argininosuccinate synthase (GLYMA_05G046900), Glycine max [A0A0R0JQZ9]

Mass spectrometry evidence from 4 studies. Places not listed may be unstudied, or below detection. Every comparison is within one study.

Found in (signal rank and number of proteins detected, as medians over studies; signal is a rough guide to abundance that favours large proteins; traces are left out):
* alternative protein food [rank 510 of 4300 (1 study)]
* miso (microbial community with Glycine max) [rank 460 of 1200 (1 study)]
* tofu [rank 760 of 1300 (1 study)]
* root [rank 2100 of 5500 (1 study)]
* leaf [rank 3900 of 7200 (1 study)]